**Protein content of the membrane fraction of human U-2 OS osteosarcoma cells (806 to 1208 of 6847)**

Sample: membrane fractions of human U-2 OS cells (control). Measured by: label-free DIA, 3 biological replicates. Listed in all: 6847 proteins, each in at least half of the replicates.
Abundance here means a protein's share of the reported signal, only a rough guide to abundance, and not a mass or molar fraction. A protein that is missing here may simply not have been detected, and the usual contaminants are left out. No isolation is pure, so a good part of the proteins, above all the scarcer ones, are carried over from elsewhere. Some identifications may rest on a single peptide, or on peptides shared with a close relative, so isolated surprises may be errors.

rank	gene	protein	amount (ppm)
806	RPS21	Small ribosomal subunit protein eS21	220
807	HSPA1A/HSPA1B	Heat shock 70 kDa protein 1A	220
808	SFI1	Protein SFI1 homolog	220
809	SKP1	S-phase kinase-associated protein 1	220
810	SND1	Staphylococcal nuclease domain-containing protein 1	220
811	TUBB8	Tubulin beta-8 chain	220
812	ILVBL	2-hydroxyacyl-CoA lyase 2	210
813	SLC25A13	Electrogenic aspartate/glutamate antiporter SLC25A13, mitochondrial	210
814	MRPL23	Large ribosomal subunit protein uL23m	210
815	PUS1	Pseudouridylate synthase 1 homolog	210
816	RPL26	Large ribosomal subunit protein uL24	210
817	MRPS25	Small ribosomal subunit protein mS25	210
818	HSPH1	Heat shock protein 105 kDa	210
819	STX7	Syntaxin-7	210
820	NDRG1	Protein NDRG1	210
821	PDLIM7	PDZ and LIM domain protein 7	210
822	TPD52L2	Tumor protein D54	210
823	M6PR	Cation-dependent mannose-6-phosphate receptor	210
824	ARF5	ADP-ribosylation factor 5	210
825	NPTN	Neuroplastin	210
826	ZYX	Zyxin	210
827	LACTB	Serine beta-lactamase-like protein LACTB, mitochondrial	210
828	NCEH1	Neutral cholesterol ester hydrolase 1	210
829	RTCB	RNA-splicing ligase RtcB homolog	210
830	PDK2	[Pyruvate dehydrogenase (acetyl-transferring)] kinase isozyme 2, mitochondrial	210
831	ATIC	Bifunctional purine biosynthesis protein ATIC	210
832	HADH	Hydroxyacyl-coenzyme A dehydrogenase, mitochondrial	210
833	SLC25A12	Electrogenic aspartate/glutamate antiporter SLC25A12, mitochondrial	210
834	UBAP2L	Ubiquitin-associated protein 2-like	210
835	PDP1	[Pyruvate dehydrogenase [acetyl-transferring]]-phosphatase 1, mitochondrial	210
836	SELENOM	Selenoprotein M	210
837	MRPL39	Large ribosomal subunit protein mL39	210
838	GBA1	Lysosomal acid glucosylceramidase	210
839	MYH14	Myosin-14	210
840	MINPP1	Multiple inositol polyphosphate phosphatase 1	210
841	NCLN	BOS complex subunit NCLN	210
842	DHCR24	Delta(24)-sterol reductase	210
843	SNRPA1	U2 small nuclear ribonucleoprotein A'	210
844	PLCH1	1-phosphatidylinositol 4,5-bisphosphate phosphodiesterase eta-1	210
845	CNBP	CCHC-type zinc finger nucleic acid binding protein	210
846	MRPL22	Large ribosomal subunit protein uL22m	210
847	CBX3	Chromobox protein homolog 3	210
848	SLC7A5	Large neutral amino acids transporter small subunit 1	210
849	HDAC2	Histone deacetylase 2	210
850	MRPS23	Small ribosomal subunit protein mS23	210
851	RPL35A	Large ribosomal subunit protein eL33	200
852	NAP1L1	Nucleosome assembly protein 1-like 1	200
853	TST	Thiosulfate sulfurtransferase	200
854	TMBIM6	Bax inhibitor 1	200
855	HNRNPAB	Heterogeneous nuclear ribonucleoprotein A/B	200
856	TMEM167A	Protein kish-A	200
857	LPCAT1	Lysophosphatidylcholine acyltransferase 1	200
858	CADM1	Cell adhesion molecule 1	200
859	KARS1	Lysine--tRNA ligase	200
860	FKBP3	Peptidyl-prolyl cis-trans isomerase FKBP3	200
861	DLG1	Disks large homolog 1	200
862	MCM2	DNA replication licensing factor MCM2	200
863	SNAP23	Synaptosomal-associated protein 23	200
864	DRG1	Developmentally-regulated GTP-binding protein 1	200
865	TNFSF14	Tumor necrosis factor ligand superfamily member 14	200
866	PRDX2	Peroxiredoxin-2	200
867	MTCH2	Mitochondrial carrier homolog 2	200
868	TOR1A	Torsin-1A	200
869	OLA1	Obg-like ATPase 1	200
870	TIMM13	Mitochondrial import inner membrane translocase subunit Tim13	200
871	NEGR1	Neuronal growth regulator 1	200
872	ATPAF2	ATP synthase mitochondrial F1 complex assembly factor 2	200
873	CBX5	Chromobox protein homolog 5	200
874	AHCTF1	Protein ELYS	200
875	PARK7	Parkinson disease protein 7	200
876	MRPL4	Large ribosomal subunit protein uL4m	200
877	LYRM7	Complex III assembly factor LYRM7	200
878	USP11	Ubiquitin carboxyl-terminal hydrolase 11	200
879	RER1	Protein RER1	200
880	PPP2CB	Serine/threonine-protein phosphatase 2A catalytic subunit beta isoform	200
881	SRSF6	Serine/arginine-rich splicing factor 6	200
882	PLAUR	Urokinase plasminogen activator surface receptor	200
883	COX6C	Cytochrome c oxidase subunit 6C	200
884	PPP3CA	Protein phosphatase 3 catalytic subunit alpha	200
885	EIF4G1	Eukaryotic translation initiation factor 4 gamma 1	200
886	MRPL1	Large ribosomal subunit protein uL1m	190
887	PON2	Serum paraoxonase/arylesterase 2	190
888	PANX1	Pannexin-1	190
889	FEN1	Flap endonuclease 1	190
890	SPCS2	Signal peptidase complex subunit 2	190
891	LGALS3BP	Galectin-3-binding protein	190
892	FBL	rRNA 2'-O-methyltransferase fibrillarin	190
893	WDR12	Ribosome biogenesis protein WDR12	190
894	RPL38	Large ribosomal subunit protein eL38	190
895	MLEC	Malectin	190
896	DBI	Acyl-CoA-binding protein	190
897	TMEM70	Transmembrane protein 70, mitochondrial	190
898	PWP2	Periodic tryptophan protein 2 homolog	190
899	NDUFS1	NADH-ubiquinone oxidoreductase 75 kDa subunit, mitochondrial	190
900	UNC93B1	Protein unc-93 homolog B1	190
901	PDPR	Pyruvate dehydrogenase phosphatase regulatory subunit, mitochondrial	190
902	CHCHD2	Coiled-coil-helix-coiled-coil-helix domain-containing protein 2	190
903	ZCCHC9	Zinc finger CCHC domain-containing protein 9	190
904	EPHA2	Ephrin type-A receptor 2	190
905	YBX1	Y-box-binding protein 1	190
906	RUVBL1	RuvB-like 1	190
907	MT-CYB	Cytochrome b	190
908	RCC2	Protein RCC2	190
909	GOSR2	Golgi SNAP receptor complex member 2	190
910	RRS1	Ribosome biogenesis regulatory protein homolog	190
911	CLIC4	Chloride intracellular channel protein 4	190
912	SLC39A14	Metal cation symporter ZIP14	190
913	MRPS2	Small ribosomal subunit protein uS2m	190
914	AP2A2	AP-2 complex subunit alpha-2	190
915	MMUT	Methylmalonyl-CoA mutase, mitochondrial	190
916	EPB41L3	Band 4.1-like protein 3	190
917	TRMT2B	tRNA (uracil-5-)-methyltransferase homolog B	190
918	IGF2BP2	Insulin-like growth factor 2 mRNA-binding protein 2	190
919	CNPY4	Protein canopy homolog 4	190
920	RRBP1	Ribosome-binding protein 1	190
921	MRPL10	Large ribosomal subunit protein uL10m	190
922	SDHC	Succinate dehydrogenase cytochrome b560 subunit, mitochondrial	190
923	MDN1	Midasin	180
924	BCAM	Basal cell adhesion molecule	180
925	ERLIN2	Erlin-2	180
926	SRP54	Signal recognition particle subunit SRP54	180
927	ELF3	ETS-related transcription factor Elf-3	180
928	SRPRB	Signal recognition particle receptor subunit beta	180
929	LAMTOR2	Ragulator complex protein LAMTOR2	180
930	MAGEA4	Melanoma-associated antigen 4	180
931	CNOT7	CCR4-NOT transcription complex subunit 7	180
932	ATP6AP1	V-type proton ATPase subunit S1	180
933	ACOT6	Acyl-coenzyme A thioesterase 6	180
934	STX18	Syntaxin-18	180
935	STAU1	Double-stranded RNA-binding protein Staufen homolog 1	180
936	RPF2	Ribosome production factor 2 homolog	180
937	LRPAP1	Alpha-2-macroglobulin receptor-associated protein	180
938	DNAJC8	DnaJ homolog subfamily C member 8	180
939	OSBPL8	Oxysterol-binding protein-related protein 8	180
940	AGPS	Alkyldihydroxyacetonephosphate synthase, peroxisomal	180
941	ADPGK	ADP-dependent glucokinase	180
942	NUP153	Nuclear pore complex protein Nup153	180
943	UTRN	Utrophin	180
944	SGPL1	Sphingosine-1-phosphate lyase 1	180
945	PNPT1	Polyribonucleotide nucleotidyltransferase 1, mitochondrial	180
946	FKBP7	Peptidyl-prolyl cis-trans isomerase FKBP7	180
947	COL6A1	Collagen alpha-1(VI) chain	180
948	ARG2	Arginase-2, mitochondrial	180
949	IMPDH2	Inosine-5'-monophosphate dehydrogenase 2	180
950	RPL23	Large ribosomal subunit protein uL14	180
951	GART	Trifunctional purine biosynthetic protein adenosine-3	180
952	NDUFAF4	NADH dehydrogenase [ubiquinone] 1 alpha subcomplex assembly factor 4	180
953	MYADM	Myeloid-associated differentiation marker	180
954	DMAC2L	ATP synthase subunit s, mitochondrial	180
955	MRPL3	Large ribosomal subunit protein uL3m	180
956	NAT10	RNA cytidine acetyltransferase	180
957	NAXE	NAD(P)H-hydrate epimerase	180
958	RAB1B	Ras-related protein Rab-1B	180
959	MAGEB2	Melanoma-associated antigen B2	180
960	TMEM97	Sigma intracellular receptor 2	180
961	SF3A1	Splicing factor 3A subunit 1	180
962	TBL3	Transducin beta-like protein 3	180
963	SF3A3	Splicing factor 3A subunit 3	180
964	ATP6V1A	V-type proton ATPase catalytic subunit A	180
965	LGALS3	Galectin-3	180
966	LSG1	Large subunit GTPase 1 homolog	180
967	ST13P5	Putative protein FAM10A5	180
968	CSE1L	Exportin-2	170
969	CAPNS1	Calpain small subunit 1	170
970	IARS1	Isoleucine--tRNA ligase, cytoplasmic	170
971	SLC25A1	Tricarboxylate transport protein, mitochondrial	170
972	MCCC2	Methylcrotonoyl-CoA carboxylase beta chain, mitochondrial	170
973	SEC61B	Protein transport protein Sec61 subunit beta	170
974	NDUFA13	NADH dehydrogenase [ubiquinone] 1 alpha subcomplex subunit 13	170
975	MCM3	DNA replication licensing factor MCM3	170
976	SPR	Sepiapterin reductase	170
977	GATB	Glutamyl-tRNA(Gln) amidotransferase subunit B, mitochondrial	170
978	RALY	RNA-binding protein Raly	170
979	BCAP29	B-cell receptor-associated protein 29	170
980	MGST3	Glutathione S-transferase 3, mitochondrial	170
981	EIF4G2	Eukaryotic translation initiation factor 4 gamma 2	170
982	TMPO	Lamina-associated polypeptide 2, isoform alpha	170
983	MYCBP	c-Myc-binding protein	170
984	PES1	Pescadillo homolog	170
985	COX20	Cytochrome c oxidase assembly protein COX20, mitochondrial	170
986	CAP1	Adenylyl cyclase-associated protein 1	170
987	ATP6AP2	Renin receptor	170
988	HNRNPUL2	Heterogeneous nuclear ribonucleoprotein U-like protein 2	170
989	UQCR11	Cytochrome b-c1 complex subunit 10	170
990	NDUFV1	NADH dehydrogenase [ubiquinone] flavoprotein 1, mitochondrial	170
991	MAGOHB/MAGOH	Protein mago nashi homolog 2	170
992	ATP5PF	ATP synthase peripheral stalk subunit F6, mitochondrial	170
993	ITGA2	Integrin alpha-2	170
994	FARSA	Phenylalanine--tRNA ligase alpha subunit	170
995	ARVCF	Splicing regulator ARVCF	170
996	PABPC4	Polyadenylate-binding protein 4	170
997	DDX23	Probable ATP-dependent RNA helicase DDX23	170
998	HIP1R	Huntingtin-interacting protein 1-related protein	170
999	ATP6V0D1	V-type proton ATPase subunit d 1	170
1000	CTNNBL1	Beta-catenin-like protein 1	170
1001	DDX39A	ATP-dependent RNA helicase DDX39A	170
1002	MRPS11	Small ribosomal subunit protein uS11m	170
1003	ACADVL	Very long-chain specific acyl-CoA dehydrogenase, mitochondrial	170
1004	POGLUT3	Protein O-glucosyltransferase 3	170
1005	TMOD3	Tropomodulin-3	170
1006	PSMA2	Proteasome subunit alpha type-2	170
1007	PRDX6	Peroxiredoxin-6	170
1008	RHOT2	Mitochondrial Rho GTPase 2	170
1009	TOM1	Target of Myb1 membrane trafficking protein	170
1010	VMP1	Vacuole membrane protein 1	170
1011	EIF5	Eukaryotic translation initiation factor 5	170
1012	LAP3	Cytosol aminopeptidase	170
1013	MIX23	Protein MIX23	170
1014	TJP2	Tight junction protein 2	170
1015	RPS11	Small ribosomal subunit protein uS17	170
1016	LETM1	Mitochondrial proton/calcium exchanger protein	170
1017	VBP1	Prefoldin subunit 3	170
1018	DNTTIP2	Deoxynucleotidyltransferase terminal-interacting protein 2	170
1019	VPS13C	Intermembrane lipid transfer protein VPS13C	170
1020	CAMK2G	Calcium/calmodulin-dependent protein kinase type II subunit gamma	170
1021	ELAVL1	ELAV-like protein 1	170
1022	HLA-B	HLA class I histocompatibility antigen, B alpha chain	170
1023	SEPTIN9	Septin-9	170
1024	MTA2	Metastasis-associated protein MTA2	170
1025	PIGS	GPI-anchor transamidase component PIGS	170
1026	SEC61A1	Protein transport protein Sec61 subunit alpha isoform 1	160
1027	CSTF2	Cleavage stimulation factor subunit 2	160
1028	GNS	N-acetylglucosamine-6-sulfatase	160
1029	RHOG	Rho-related GTP-binding protein RhoG	160
1030	RPS17	Small ribosomal subunit protein eS17	160
1031	ACADM	Medium-chain specific acyl-CoA dehydrogenase, mitochondrial	160
1032	AP2S1	AP-2 complex subunit sigma	160
1033	NOP2	28S rRNA (cytosine(4447)-C(5))-methyltransferase	160
1034	SIN3A	Paired amphipathic helix protein Sin3a	160
1035	MYO1B	Unconventional myosin-Ib	160
1036	RPL32	Large ribosomal subunit protein eL32	160
1037	AMIGO2	Amphoterin-induced protein 2	160
1038	HPCAL1	Hippocalcin-like protein 1	160
1039	CTTN	Src substrate cortactin	160
1040	SEH1L	Nucleoporin SEH1	160
1041	API5	Apoptosis inhibitor 5	160
1042	RPL21	Large ribosomal subunit protein eL21	160
1043	EPRS1	Bifunctional glutamate/proline--tRNA ligase	160
1044	SEC63	Translocation protein SEC63 homolog	160
1045	U2AF1	Splicing factor U2AF 35 kDa subunit	160
1046	ARPC3	Actin-related protein 2/3 complex subunit 3	160
1047	RDX	Radixin	160
1048	AHSA1	Activator of 90 kDa heat shock protein ATPase homolog 1	160
1049	MRPL15	Large ribosomal subunit protein uL15m	160
1050	RBM25	RNA-binding protein 25	160
1051	CLPTM1	Putative lipid scramblase CLPTM1	160
1052	SNRPC	U1 small nuclear ribonucleoprotein C	160
1053	TWSG1	Twisted gastrulation protein homolog 1	160
1054	EIF3C	Eukaryotic translation initiation factor 3 subunit C	160
1055	RPL5	Large ribosomal subunit protein uL18	160
1056	PSMD2	26S proteasome non-ATPase regulatory subunit 2	160
1057	EWSR1	RNA-binding protein EWS	160
1058	TJP1	Tight junction protein 1	160
1059	UBQLN4	Ubiquilin-4	160
1060	RHOA	Transforming protein RhoA	160
1061	DHX36	ATP-dependent DNA/RNA helicase DHX36	160
1062	ACTR2	Actin-related protein 2	160
1063	L1CAM	Neural cell adhesion molecule L1	160
1064	GSTZ1	Maleylacetoacetate isomerase	160
1065	GLB1	Beta-galactosidase	160
1066	FAM3C	Protein FAM3C	160
1067	EIF3A	Eukaryotic translation initiation factor 3 subunit A	160
1068	MAN2A1	Alpha-mannosidase 2	160
1069	CLPP	ATP-dependent Clp protease proteolytic subunit, mitochondrial	160
1070	AATF	Protein AATF	160
1071	DCTN2	Dynactin subunit 2	160
1072	SARNP	SAP domain-containing ribonucleoprotein	160
1073	WDR43	WD repeat-containing protein 43	160
1074	SCFD1	Sec1 family domain-containing protein 1	160
1075	CAVIN1	Caveolae-associated protein 1	160
1076	DARS1	Aspartate--tRNA ligase, cytoplasmic	160
1077	FAM120A	Constitutive coactivator of PPAR-gamma-like protein 1	160
1078	EDEM3	ER degradation-enhancing alpha-mannosidase-like protein 3	160
1079	TRMT112	Multifunctional methyltransferase subunit TRM112-like protein	160
1080	TPR	Nucleoprotein TPR	160
1081	FAHD2A	Oxaloacetate tautomerase FAHD2A, mitochondrial	150
1082	EIF3E	Eukaryotic translation initiation factor 3 subunit E	150
1083	NADK2	NAD kinase 2, mitochondrial	150
1084	NIFK	MKI67 FHA domain-interacting nucleolar phosphoprotein	150
1085	CEBPZ	CCAAT/enhancer-binding protein zeta	150
1086	CDH2	Cadherin-2	150
1087	STAM	Signal transducing adapter molecule 1	150
1088	RPL39/RPL39P5	Large ribosomal subunit protein eL39	150
1089	UQCC2	Ubiquinol-cytochrome c reductase complex assembly factor 2	150
1090	ZNF638	Zinc finger protein 638	150
1091	MRPS6	Small ribosomal subunit protein bS6m	150
1092	LSM8	U6 snRNA-associated Sm-like protein LSm8	150
1093	UFD1	Ubiquitin recognition factor in ER-associated degradation protein 1	150
1094	COPG1	Coatomer subunit gamma-1	150
1095	TRIM22	E3 ubiquitin-protein ligase TRIM22	150
1096	CCDC90B	Coiled-coil domain-containing protein 90B, mitochondrial	150
1097	SPTLC1	Serine palmitoyltransferase 1	150
1098	MRPS17	Small ribosomal subunit protein uS17m	150
1099	UGP2	UTP--glucose-1-phosphate uridylyltransferase	150
1100	CRYZ	Quinone oxidoreductase	150
1101	GADD45GIP1	Large ribosomal subunit protein mL64	150
1102	RAP1B	Ras-related protein Rap-1b	150
1103	DDX47	Probable ATP-dependent RNA helicase DDX47	150
1104	IPO7	Importin-7	150
1105	ATP6V1E1	V-type proton ATPase subunit E 1	150
1106	PRCP	Lysosomal Pro-X carboxypeptidase	150
1107	AASS	Alpha-aminoadipic semialdehyde synthase, mitochondrial	150
1108	ADSL	Adenylosuccinate lyase	150
1109	MCFD2	Multiple coagulation factor deficiency protein 2	150
1110	SET	Protein SET	150
1111	ABHD11	sn-1-specific diacylglycerol lipase ABHD11	150
1112	SNX6	Sorting nexin-6	150
1113	ISOC2	Isochorismatase domain-containing protein 2	150
1114	UTP20	Small subunit processome component 20 homolog	150
1115	CSTF3	Cleavage stimulation factor subunit 3	150
1116	NOSIP	Nitric oxide synthase-interacting protein	150
1117	MRPL16	Large ribosomal subunit protein uL16m	150
1118	MTREX	Exosome RNA helicase MTR4	150
1119	MPDU1	Mannose-P-dolichol utilization defect 1 protein	150
1120	RAVER1	Ribonucleoprotein PTB-binding 1	150
1121	COPB1	Coatomer subunit beta	150
1122	VPS45	Vacuolar protein sorting-associated protein 45	150
1123	WFS1	Wolframin	150
1124	CLTA	Clathrin light chain A	150
1125	PLPBP	Pyridoxal phosphate homeostasis protein	150
1126	LSM2	U6 snRNA-associated Sm-like protein LSm2	150
1127	THBS1	Thrombospondin-1	150
1128	HDLBP	Vigilin	150
1129	CAPZB	F-actin-capping protein subunit beta	150
1130	TCEA1	Transcription elongation factor A protein 1	150
1131	DHRS7	Dehydrogenase/reductase SDR family member 7	150
1132	MRPL24	Large ribosomal subunit protein uL24m	150
1133	PRPF31	U4/U6 small nuclear ribonucleoprotein Prp31	150
1134	RPL8	Large ribosomal subunit protein uL2	150
1135	TM9SF4	Transmembrane 9 superfamily member 4	150
1136	SLC25A4	ADP/ATP translocase 1	150
1137	LIG1	DNA ligase 1	140
1138	ERGIC2	Endoplasmic reticulum-Golgi intermediate compartment protein 2	140
1139	AP1M1	AP-1 complex subunit mu-1	140
1140	IKBIP	Inhibitor of nuclear factor kappa-B kinase-interacting protein	140
1141	TIMM8A	Mitochondrial import inner membrane translocase subunit Tim8 A	140
1142	PDGFRB	Platelet-derived growth factor receptor beta	140
1143	FASTKD5	FAST kinase domain-containing protein 5, mitochondrial	140
1144	DOLPP1	Dolichyldiphosphatase 1	140
1145	CERS2	Ceramide synthase 2	140
1146	RAB35	Ras-related protein Rab-35	140
1147	DHX30	ATP-dependent RNA helicase DHX30	140
1148	SEPTIN11	Septin-11	140
1149	PSMC3	26S proteasome regulatory subunit 6A	140
1150	LUC7L3	Luc7-like protein 3	140
1151	HLA-A	HLA class I histocompatibility antigen, A alpha chain	140
1152	TRMT10C	tRNA methyltransferase 10 homolog C	140
1153	TRNT1	CCA tRNA nucleotidyltransferase 1, mitochondrial	140
1154	SARS1	Serine--tRNA ligase, cytoplasmic	140
1155	TRA2B	Transformer-2 protein homolog beta	140
1156	NUP85	Nuclear pore complex protein Nup85	140
1157	OSBPL3	Oxysterol-binding protein-related protein 3	140
1158	SOAT1	Sterol O-acyltransferase 1	140
1159	MRPL9	Large ribosomal subunit protein bL9m	140
1160	ATP5F1D	ATP synthase F(1) complex subunit delta, mitochondrial	140
1161	HSD17B4	Peroxisomal multifunctional enzyme type 2	140
1162	MCU	Calcium uniporter protein, mitochondrial	140
1163	SLC25A24	Mitochondrial adenyl nucleotide antiporter SLC25A24	140
1164	RAB23	Ras-related protein Rab-23	140
1165	PDCD11	Protein RRP5 homolog	140
1166	PCNA	Proliferating cell nuclear antigen	140
1167	SACM1L	Phosphatidylinositol-3-phosphatase SAC1	140
1168	GTPBP10	GTP-binding protein 10	140
1169	SDF2L1	Stromal cell-derived factor 2-like protein 1	140
1170	TMX4	Thioredoxin-related transmembrane protein 4	140
1171	MRPS16	Small ribosomal subunit protein bS16m	140
1172	KCNN4	Intermediate conductance calcium-activated potassium channel protein 4	140
1173	KIF5B	Kinesin-1 heavy chain	140
1174	FERMT2	Fermitin family homolog 2	140
1175	PUF60	Poly(U)-binding-splicing factor PUF60	140
1176	MRPL21	Large ribosomal subunit protein bL21m	140
1177	SLC2A3	Solute carrier family 2, facilitated glucose transporter member 3	140
1178	TFB2M	Dimethyladenosine transferase 2, mitochondrial	140
1179	FASN	Fatty acid synthase	140
1180	CDH13	Cadherin-13	140
1181	PTRH2	Peptidyl-tRNA hydrolase 2, mitochondrial	140
1182	NARS2	Asparaginyl-tRNA synthetase	140
1183	TPP1	Tripeptidyl-peptidase 1	140
1184	ITGB5	Integrin beta-5	140
1185	HTRA2	Serine protease HTRA2, mitochondrial	140
1186	FTSJ3	pre-rRNA 2'-O-ribose RNA methyltransferase FTSJ3	140
1187	LAMTOR5	Ragulator complex protein LAMTOR5	140
1188	SDR39U1	Epimerase family protein SDR39U1	140
1189	RPL7L1	Ribosomal protein uL30-like	140
1190	SDF4	45 kDa calcium-binding protein	140
1191	RAB30	Ras-related protein Rab-30	140
1192	NASP	Nuclear autoantigenic sperm protein	140
1193	ACSL3	Fatty acid CoA ligase Acsl3	140
1194	PSMC6	26S proteasome regulatory subunit 10B	140
1195	SEPTIN8	Septin-8	140
1196	NT5DC2	5'-nucleotidase domain-containing protein 2	140
1197	PSMD12	26S proteasome non-ATPase regulatory subunit 12	140
1198	RFC2	Replication factor C subunit 2	140
1199	SRSF11	Serine/arginine-rich splicing factor 11	140
1200	FDX1	Adrenodoxin, mitochondrial	140
1201	NNT	NAD(P) transhydrogenase, mitochondrial	140
1202	EIF4H	Eukaryotic translation initiation factor 4H	140
1203	STIP1	Stress-induced-phosphoprotein 1	140
1204	SNX2	Sorting nexin-2	140
1205	DDX28	Probable ATP-dependent RNA helicase DDX28	140
1206	TMX2	Thioredoxin-related transmembrane protein 2	140
1207	SRP9	Signal recognition particle 9 kDa protein	140
1208	TUBA4B	Tubulin-like protein alpha-4B	140